At5g35735 (Cytochrome b561 and DOMON domain-containing protein At5g35735), Arabidopsis thaliana [Q9FKH6]

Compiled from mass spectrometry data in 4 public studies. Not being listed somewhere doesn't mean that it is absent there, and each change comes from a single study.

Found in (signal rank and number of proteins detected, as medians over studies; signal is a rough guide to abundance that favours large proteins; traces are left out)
• seedling [rank 4400 of 6800 (1 study)]

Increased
• ciaf1-1 mutant vs wild type Col-0 [leaves of mature rosette of Arabidopsis thaliana]: 2.2× (n=2)
• snap33-1 mutant vs wild type [12-day-old Arabidopsis thaliana seedlings]: 6.2× (n=3)
• nitrogen starvation vs control with nitrogen, in atg5 knockout [Arabidopsis thaliana plants]: 3× (n=4)
• nitrogen starvation vs control with nitrogen, in atg7 knockout [Arabidopsis thaliana plants]: 2.1× (n=4)
• nitrogen starvation vs control with nitrogen, in atg8 nine-gene mutant [Arabidopsis thaliana plants]: 2.1× (n=4)

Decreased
• carbon starvation vs control with carbon, in atg5 knockout [Arabidopsis thaliana plants]: 2.6× (n=4)
• carbon starvation vs control with carbon, in atg7 knockout [Arabidopsis thaliana plants]: 6.5× (n=4)
• carbon starvation vs control with carbon, in atg8 nine-gene mutant [Arabidopsis thaliana plants]: 2.1× (n=4)